# carA (Carbamoyl phosphate synthase small chain), Zymomonas mobilis

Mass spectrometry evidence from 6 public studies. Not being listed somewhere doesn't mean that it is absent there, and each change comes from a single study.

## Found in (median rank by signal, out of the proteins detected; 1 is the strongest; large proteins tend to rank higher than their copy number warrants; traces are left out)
• cultured cells | rank 260 of 1500 (6 studies, 230 to 350)

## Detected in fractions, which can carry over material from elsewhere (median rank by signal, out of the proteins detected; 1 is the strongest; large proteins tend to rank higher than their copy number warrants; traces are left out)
• cultured cells, culture medium | rank 350 of 1200 (1 study)

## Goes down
• cellobiose-adapted growth vs glucose growth, in extracellular fraction (culture supernatant) of Zymomonas mobilis ZM4 expressing Caulobacter crescentus glycosyl hydrolase GH3: 1.5x (n=3)